## Oryza sativa LOC_Os12g39360 – Eukaryotic aspartyl protease family protein, expressed

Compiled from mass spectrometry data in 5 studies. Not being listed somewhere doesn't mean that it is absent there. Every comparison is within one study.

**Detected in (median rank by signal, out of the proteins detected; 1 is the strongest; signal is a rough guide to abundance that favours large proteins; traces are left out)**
  leaf: no. 520 of 2900 (5 studies, 290 to 3300)
  leaf (Oryza sativa with Schizotetranychus oryzae): no. 350 of 510 (1 study)
  leaf (Oryza sativa with Magnaporthe oryzae): no. 1600 of 2300 (1 study)